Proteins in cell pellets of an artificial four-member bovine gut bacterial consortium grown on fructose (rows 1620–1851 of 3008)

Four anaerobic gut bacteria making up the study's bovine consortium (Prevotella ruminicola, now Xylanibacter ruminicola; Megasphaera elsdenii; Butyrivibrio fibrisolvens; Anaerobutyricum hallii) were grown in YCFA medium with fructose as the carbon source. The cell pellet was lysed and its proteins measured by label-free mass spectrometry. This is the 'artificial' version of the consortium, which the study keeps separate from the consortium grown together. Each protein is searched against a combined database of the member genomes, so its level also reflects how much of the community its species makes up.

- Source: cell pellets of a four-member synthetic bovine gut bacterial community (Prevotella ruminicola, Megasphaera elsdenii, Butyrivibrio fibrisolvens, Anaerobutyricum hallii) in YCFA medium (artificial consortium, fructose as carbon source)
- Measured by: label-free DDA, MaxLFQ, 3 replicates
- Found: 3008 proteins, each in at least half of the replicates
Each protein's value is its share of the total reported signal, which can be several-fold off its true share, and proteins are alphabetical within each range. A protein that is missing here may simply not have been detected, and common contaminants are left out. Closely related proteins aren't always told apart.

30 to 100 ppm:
gene_or_accession	description	matched_species
AVO73485.1	tRNA (uridine(34)/cytosine(34)/5-carboxymethylaminomethyluridine(34)-2'-O)-methyltransferase TrmL	Megasphaera elsdenii
AVO73487.1	metal-dependent hydrolase	Megasphaera elsdenii
AVO73559.1	PLP-dependent aminotransferase family protein	Megasphaera elsdenii
AVO73671.1	class I SAM-dependent methyltransferase	Megasphaera elsdenii
AVO73725.1	phosphoenolpyruvate synthase	Megasphaera elsdenii
AVO73786.1	3-hydroxyacyl-[acyl-carrier-protein] dehydratase FabZ	Megasphaera elsdenii
AVO73887.1	amino acid ABC transporter substrate-binding protein	Megasphaera elsdenii
AVO73917.1	ATP phosphoribosyltransferase	Megasphaera elsdenii
AVO74056.1	protein-N(pi)-phosphohistidine--sugar phosphotransferase	Megasphaera elsdenii
AVO74086.1	phosphopyruvate hydratase	Megasphaera elsdenii
AVO74114.1	hydrogenase expression/formation protein HypE	Megasphaera elsdenii
AVO74226.1	beta-Ala-His dipeptidase	Megasphaera elsdenii
AVO74321.1	LarC family nickel insertion protein	Megasphaera elsdenii
AVO74338.1	adenylosuccinate lyase	Megasphaera elsdenii
AVO74490.1	carbamoyl-phosphate synthase small subunit	Megasphaera elsdenii
AVO74542.1	3-phosphoserine/phosphohydroxythreonine transaminase	Megasphaera elsdenii
AVO74544.1	histidine phosphatase family protein	Megasphaera elsdenii
AVO74545.1	serine--tRNA ligase	Megasphaera elsdenii
AVO74597.1	valine--tRNA ligase	Megasphaera elsdenii
AVO74675.1	16S rRNA processing protein RimM	Megasphaera elsdenii
AVO74750.1	PHP domain-containing protein	Megasphaera elsdenii
AVO74766.1	dihydroneopterin aldolase	Megasphaera elsdenii
AVO74977.1	YhcH/YjgK/YiaL family protein	Megasphaera elsdenii
AVO75023.1		Megasphaera elsdenii
AVO75039.1	molecular chaperone HtpG	Megasphaera elsdenii
AVO75182.1	alpha-D-glucose phosphate-specific phosphoglucomutase	Megasphaera elsdenii
AVO75291.1	flavodoxin-dependent (E)-4-hydroxy-3-methylbut-2-enyl-diphosphate synthase	Megasphaera elsdenii
AVO75390.1	ArsC family transcriptional regulator	Megasphaera elsdenii
AVO75483.1	septum formation inhibitor Maf	Megasphaera elsdenii
AVO75499.1	ABC transporter substrate-binding protein	Megasphaera elsdenii
axeA1	Acetylxylan esterase	Xylanibacter ruminicola
CCC74099.1	putative uncharacterized protein	Megasphaera elsdenii
SHH02998.1	3-isopropylmalate dehydrogenase	Butyrivibrio fibrisolvens
SHH03162.1	chorismate synthase	Butyrivibrio fibrisolvens
SHH03867.1	glutamate 5-kinase	Butyrivibrio fibrisolvens
SHH04374.1	hypothetical protein SAMN02745229_00074	Butyrivibrio fibrisolvens
SHH06029.1	L-lactate dehydrogenase	Butyrivibrio fibrisolvens
SHH06230.1	peroxiredoxin Q/BCP	Butyrivibrio fibrisolvens
SHH11075.1	endo-1,4-beta-xylanase	Butyrivibrio fibrisolvens
SHH13204.1	transcription termination factor Rho	Butyrivibrio fibrisolvens
SHH14493.1	hypothetical protein SAMN02745229_00347	Butyrivibrio fibrisolvens
SHH42400.1	Acyl-CoA synthetase (AMP-forming)/AMP-acid ligase II	Butyrivibrio fibrisolvens
SHH42471.1	pseudouridine kinase	Butyrivibrio fibrisolvens
SHH44557.1	Flavin reductase like domain-containing protein	Butyrivibrio fibrisolvens
SHH47639.1	acyl carrier protein	Butyrivibrio fibrisolvens
SHH47680.1	ribonuclease-3	Butyrivibrio fibrisolvens
SHH53460.1	hypothetical protein SAMN02745229_00605	Butyrivibrio fibrisolvens
SHH57962.1	Galactose mutarotase	Butyrivibrio fibrisolvens
SHH66874.1	Arginine/lysine/ornithine decarboxylase	Butyrivibrio fibrisolvens
SHH84669.1	NAD(P)H-dependent flavin oxidoreductase YrpB, nitropropane dioxygenase family	Butyrivibrio fibrisolvens
SHH84717.1	alpha-D-xyloside xylohydrolase	Butyrivibrio fibrisolvens
SHH85822.1	Lysophospholipase L1	Butyrivibrio fibrisolvens
SHH89231.1	Sugar kinase of the NBD/HSP70 family, may contain an N-terminal HTH domain	Butyrivibrio fibrisolvens
SHH89950.1	small GTP-binding protein domain-containing protein	Butyrivibrio fibrisolvens
SHH90035.1	Cellulose binding domain-containing protein	Butyrivibrio fibrisolvens
SHH90506.1	Glyoxylase, beta-lactamase superfamily II	Butyrivibrio fibrisolvens
SHH90585.1	4-methyl-5(b-hydroxyethyl)-thiazole monophosphate biosynthesis	Butyrivibrio fibrisolvens
SHH92808.1	Putative inner membrane protein	Butyrivibrio fibrisolvens
SHH94044.1	probable phosphoglycerate mutase	Butyrivibrio fibrisolvens
SHI03297.1	UDP-glucose 4-epimerase	Butyrivibrio fibrisolvens
SHI04511.1	dCMP deaminase	Butyrivibrio fibrisolvens
SHI04586.1	Spore germination protein YaaH	Butyrivibrio fibrisolvens
SHI04606.1	adapter protein MecA 1/2	Butyrivibrio fibrisolvens
SHI11229.1	molecular chaperone HtpG	Butyrivibrio fibrisolvens
SHI11820.1	hydrogenase nickel incorporation protein HypB	Butyrivibrio fibrisolvens
SHI11899.1	uridine kinase	Butyrivibrio fibrisolvens
SHI12961.1	hydrogenase expression/formation protein HypE	Butyrivibrio fibrisolvens
SHI13248.1	HPr Serine kinase C-terminal domain-containing protein	Butyrivibrio fibrisolvens
SHI13319.1	Coenzyme PQQ synthesis protein D (PqqD)	Butyrivibrio fibrisolvens
SHI13586.1	DNA helicase-2 / ATP-dependent DNA helicase PcrA	Butyrivibrio fibrisolvens
SHI13950.1	[FeFe] hydrogenase, group B1/B3	Butyrivibrio fibrisolvens
SHI15036.1	hypothetical protein SAMN02745229_01668	Butyrivibrio fibrisolvens
SHI15188.1	DNA-binding transcriptional regulator, MarR family	Butyrivibrio fibrisolvens
SHI15803.1	hypothetical protein SAMN02745229_01746	Butyrivibrio fibrisolvens
SHI17585.1	tRNA threonylcarbamoyladenosine biosynthesis protein TsaE	Butyrivibrio fibrisolvens
SHI17699.1	LacI family transcriptional regulator	Butyrivibrio fibrisolvens
SHI17832.1	UDP-N-acetylglucosamine 1-carboxyvinyltransferase	Butyrivibrio fibrisolvens
SHI18291.1	Acetyl esterase/lipase	Butyrivibrio fibrisolvens
SHI18502.1	hypothetical protein SAMN02745229_01928	Butyrivibrio fibrisolvens
SHI18622.1	dihydropteroate synthase	Butyrivibrio fibrisolvens
SHI20589.1	putative protease	Butyrivibrio fibrisolvens
SHI20696.1	thiamine biosynthesis protein ThiI	Butyrivibrio fibrisolvens
SHI21824.1	L-amino acid N-acyltransferase YncA	Butyrivibrio fibrisolvens
SHI23129.1	DNA gyrase subunit B	Butyrivibrio fibrisolvens
SHI23204.1	ATP phosphoribosyltransferase	Butyrivibrio fibrisolvens
SHI23218.1	imidazoleglycerol-phosphate dehydratase	Butyrivibrio fibrisolvens
SHI24149.1	hypothetical protein SAMN02745229_02313	Butyrivibrio fibrisolvens
SHI25337.1	2-C-methyl-D-erythritol 2,4-cyclodiphosphate synthase	Butyrivibrio fibrisolvens
SHI25459.1	N-acetylglutamate kinase	Butyrivibrio fibrisolvens
SHI25852.1	fumarate hydratase subunit beta	Butyrivibrio fibrisolvens
SHI25986.1	nitrogen fixation protein NifU	Butyrivibrio fibrisolvens
SHI26907.1	preprotein translocase subunit SecE	Butyrivibrio fibrisolvens
SHI27021.1	small subunit ribosomal protein S19	Butyrivibrio fibrisolvens
SHI27125.1	methionyl aminopeptidase	Butyrivibrio fibrisolvens
SHI27689.1	hypothetical protein SAMN02745229_02663	Butyrivibrio fibrisolvens
SHI27928.1	Nicotinamidase-related amidase	Butyrivibrio fibrisolvens
SHI27950.1	Beta-xylosidase, GH43 family	Butyrivibrio fibrisolvens
SHI28057.1	Macrophage migration inhibitory factor (MIF)	Butyrivibrio fibrisolvens
SHI28400.1	CDP-glucose 4,6-dehydratase	Butyrivibrio fibrisolvens
SHI28655.1	GDSL-like Lipase/Acylhydrolase family protein	Butyrivibrio fibrisolvens
SHI28872.1	ornithine carbamoyltransferase	Butyrivibrio fibrisolvens
SHI29656.1	transcription elongation factor GreA	Butyrivibrio fibrisolvens
SHI32494.1	Glycosyltransferase family 10 (fucosyltransferase) C-term	Butyrivibrio fibrisolvens
SHI32701.1	radical SAM additional 4Fe4S-binding SPASM domain-containing protein	Butyrivibrio fibrisolvens
SHI33128.1	Sugar phosphate isomerase/epimerase	Butyrivibrio fibrisolvens
SHI33166.1	RmlD substrate binding domain-containing protein	Butyrivibrio fibrisolvens
SHI39675.1	Formiminotetrahydrofolate cyclodeaminase	Butyrivibrio fibrisolvens
SHI39901.1	trk system potassium uptake protein TrkA	Butyrivibrio fibrisolvens
SHI40354.1	Trp operon repressor family	Butyrivibrio fibrisolvens
SHI43444.1	endo-1,4-beta-xylanase	Butyrivibrio fibrisolvens
SHI45658.1	TIGR01440 family protein	Butyrivibrio fibrisolvens
SHI46663.1	Uncharacterized conserved protein YgiM, contains N-terminal SH3 domain, DUF1202 family	Butyrivibrio fibrisolvens
SHI47381.1	carbamoyl-phosphate synthase large subunit	Butyrivibrio fibrisolvens
SHI49161.1	DNA-binding transcriptional regulator, MarR family	Butyrivibrio fibrisolvens
SHI55519.1	Ig-like domain (group 3)	Butyrivibrio fibrisolvens
SHI58799.1	ribosome maturation factor RimP	Butyrivibrio fibrisolvens
SHI59779.1	23S rRNA (cytidine1920-2'-O)/16S rRNA (cytidine1409-2'-O)-methyltransferase	Butyrivibrio fibrisolvens
SHI71951.1	Listeria/Bacterioides repeat-containing protein, partial	Butyrivibrio fibrisolvens
SHI73406.1	hypothetical protein SAMN02745229_03546	Butyrivibrio fibrisolvens
SHI76335.1	Cytidylate kinase	Butyrivibrio fibrisolvens
SHI76470.1	Predicted oxidoreductase of the aldo/keto reductase family	Butyrivibrio fibrisolvens
SHI77936.1	F-type H+-transporting ATPase subunit gamma	Butyrivibrio fibrisolvens
SHI80385.1	hypothetical protein SAMN02745229_03658	Butyrivibrio fibrisolvens
SHI82930.1	Glycosyl hydrolases family 43	Butyrivibrio fibrisolvens
SHI85523.1	AhpC/TSA family protein	Butyrivibrio fibrisolvens
SHI92452.1	hypothetical protein SAMN02745229_03847	Butyrivibrio fibrisolvens
SHI92754.1	4-alpha-glucanotransferase	Butyrivibrio fibrisolvens
SHI94887.1	hypothetical protein SAMN02745229_03880	Butyrivibrio fibrisolvens
SHI94927.1	uncharacterized protein SAMN02745229_03881	Butyrivibrio fibrisolvens
SHI95531.1	Ca-activated chloride channel family protein	Butyrivibrio fibrisolvens
SHI97263.1	DNA-damage-inducible protein J	Butyrivibrio fibrisolvens
SHI97882.1	penicillin-binding protein 1A	Butyrivibrio fibrisolvens
SHJ06074.1	rhamnosyltransferase	Butyrivibrio fibrisolvens
SHJ11854.1	methyl-accepting chemotaxis protein	Butyrivibrio fibrisolvens
WP_005344403.1	propanediol utilization microcompartment protein PduA	
WP_005347514.1	30S ribosomal protein S10	
WP_013063015.1	dTDP-glucose 4,6-dehydratase	Prevotella ruminicola
WP_013063082.1	DNA topoisomerase (ATP-hydrolyzing) subunit B	
WP_013063135.1	30S ribosomal protein S7	
WP_013063140.1	50S ribosomal protein L28	
WP_013063161.1	tRNA (guanosine(37)-N1)-methyltransferase TrmD	
WP_013063164.1	tRNA (adenosine(37)-N6)-threonylcarbamoyltransferase complex ATPase subunit type 1 TsaE	
WP_013063211.1	aldo/keto reductase	
WP_013063298.1	orotidine-5'-phosphate decarboxylase	
WP_013063360.1	50S ribosomal protein L13	
WP_013063368.1	GAF domain-containing protein	
WP_013063369.1	oxygen-independent coproporphyrinogen III oxidase	Prevotella ruminicola
WP_013063524.1	prephenate dehydrogenase	
WP_013063544.1	acetylglutamate kinase	Prevotella ruminicola
WP_013063564.1	copper homeostasis protein CutC	Prevotella ruminicola
WP_013063565.1	hypothetical protein	Prevotella ruminicola
WP_013063616.1	STAS domain-containing protein	
WP_013063646.1	peptide chain release factor 2	
WP_013063673.1	thioredoxin-disulfide reductase	Prevotella ruminicola
WP_013063720.1	3-deoxy-D-manno-octulosonate 8-phosphate phosphatase	
WP_013063729.1	glycoside hydrolase family 2 protein	Prevotella ruminicola
WP_013063898.1	lipoprotein	
WP_013063907.1	NAD(P)/FAD-dependent oxidoreductase	Prevotella ruminicola
WP_013063962.1	single-stranded DNA-binding protein	
WP_013063972.1	glycine cleavage system aminomethyltransferase GcvT	
WP_013063981.1	VWA domain-containing protein	Prevotella ruminicola
WP_013064139.1	phenylalanine--tRNA ligase subunit beta	Prevotella ruminicola
WP_013064173.1	DUF4290 domain-containing protein	
WP_013064233.1	aspartate carbamoyltransferase	
WP_013064246.1	50S ribosomal protein L3	
WP_013064261.1	GNAT family N-acetyltransferase	
WP_013064290.1	nucleoside phosphorylase	
WP_013064292.1	aspartate--ammonia ligase	Prevotella ruminicola
WP_013064325.1	response regulator transcription factor	
WP_013064416.1	ParA family protein	Prevotella ruminicola
WP_013064420.1	sigma-70 family RNA polymerase sigma factor	
WP_013064432.1	cytidylate kinase-like family protein	Prevotella ruminicola
WP_013064537.1	6-phosphofructokinase	
WP_013064539.1	DUF4831 family protein	Prevotella ruminicola
WP_013064590.1	Fe-S cluster assembly ATPase SufC	
WP_013064600.1	transcription elongation factor GreA	
WP_013064710.1	M18 family aminopeptidase	Prevotella ruminicola
WP_013064789.1	OmpH family outer membrane protein	Prevotella ruminicola
WP_013064813.1	DUF4965 domain-containing protein	Prevotella ruminicola
WP_013064872.1	guanylate kinase	
WP_013065031.1	DUF2027 domain-containing protein	
WP_013065179.1	alpha/beta hydrolase	Prevotella ruminicola
WP_013065205.1	NADPH-dependent 7-cyano-7-deazaguanine reductase QueF	Prevotella ruminicola
WP_013065228.1	amino acid-binding protein	
WP_013065253.1	aminomethyl-transferring glycine dehydrogenase subunit GcvPA	Prevotella ruminicola
WP_013065332.1	DUF4270 domain-containing protein	Prevotella ruminicola
WP_013065397.1	cysteine--tRNA ligase	Prevotella ruminicola
WP_013065472.1	50S ribosomal protein L23	
WP_013065489.1	tryptophan--tRNA ligase	Prevotella ruminicola
WP_013065500.1	GDP-mannose 4,6-dehydratase	
WP_013065526.1	helix-turn-helix transcriptional regulator	Prevotella ruminicola
WP_013065545.1	helix-turn-helix domain-containing protein	Prevotella ruminicola
WP_013065609.1	UMP kinase	
WP_013065615.1	hypothetical protein	Prevotella ruminicola
WP_013065627.1	type II 3-dehydroquinate dehydratase	
WP_013065640.1	1-(5-phosphoribosyl)-5-[(5-phosphoribosylamino)methylideneamino]imidazole-4-carboxamide isomerase	Prevotella ruminicola
WP_013065706.1	aminotransferase class III-fold pyridoxal phosphate-dependent enzyme	
WP_013065713.1	protoporphyrinogen oxidase	Prevotella ruminicola
WP_013065720.1	S9 family peptidase	
WP_013065727.1	3-isopropylmalate dehydrogenase	
WP_014015799.1	NAD-dependent epimerase/dehydratase family protein	Megasphaera elsdenii
WP_021906549.1	50S ribosomal protein L1	
WP_021907072.1	aldehyde dehydrogenase EutE	
WP_021907828.1	50S ribosomal protein L4	
WP_021908291.1	50S ribosomal protein L19	
WP_028907204.1	3-deoxy-8-phosphooctulonate synthase	
WP_033149361.1	tetratricopeptide repeat protein	
WP_033150090.1	AAA family ATPase	
WP_033150753.1	UDP-N-acetylmuramoyl-tripeptide--D-alanyl-D-alanine ligase	
WP_033150833.1	Crp/Fnr family transcriptional regulator	
WP_033151027.1	ATP-dependent Clp protease ATP-binding subunit ClpX	
WP_033151431.1	hypothetical protein	
WP_041385587.1	C1 family peptidase	
WP_041385900.1	nucleoside triphosphate pyrophosphohydrolase	Prevotella ruminicola
WP_041386218.1	polyketide cyclase	Prevotella ruminicola
WP_041386292.1	acetyl-CoA carboxylase	Prevotella ruminicola
WP_041386415.1	AAA family ATPase	Prevotella ruminicola
WP_041386570.1	threonine--tRNA ligase	
WP_044921142.1	electron transfer flavoprotein subunit alpha/FixB family protein	
WP_049769067.1	response regulator	Prevotella ruminicola
WP_096239028.1	pyruvate:ferredoxin (flavodoxin) oxidoreductase	Anaerobutyricum hallii
WP_096240408.1	molecular chaperone DnaK	
WP_096240551.1	chaperonin GroEL	Anaerobutyricum hallii
WP_096241125.1	50S ribosomal protein L6	Anaerobutyricum hallii
WP_096241128.1	50S ribosomal protein L3	
WP_096241303.1	propanediol/glycerol family dehydratase large subunit	Anaerobutyricum hallii
WP_143040051.1	DUF4842 domain-containing protein	Prevotella ruminicola
WP_143040090.1	beta-glucosidase	Prevotella ruminicola
WP_143040096.1	alpha-N-arabinofuranosidase	Prevotella ruminicola
WP_143040106.1	hypothetical protein	Prevotella ruminicola
WP_143040120.1	hypothetical protein	Prevotella ruminicola
WP_148214887.1	hypothetical protein	Prevotella ruminicola